== Cavia porcellus Cbx3 (Uncharacterized protein) ==

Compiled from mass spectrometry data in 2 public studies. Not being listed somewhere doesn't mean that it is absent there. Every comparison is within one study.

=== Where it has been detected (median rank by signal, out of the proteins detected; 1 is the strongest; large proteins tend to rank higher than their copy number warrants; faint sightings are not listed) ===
choroid: #1200 of 6700 (1 study)
retina: #1300 of 6600 (1 study)
sclera: #2400 of 6100 (1 study)

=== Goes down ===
aortic constriction plus isoproterenol heart failure vs sham control [left ventricle free wall of guinea pig hearts]: 1.3x (n=4)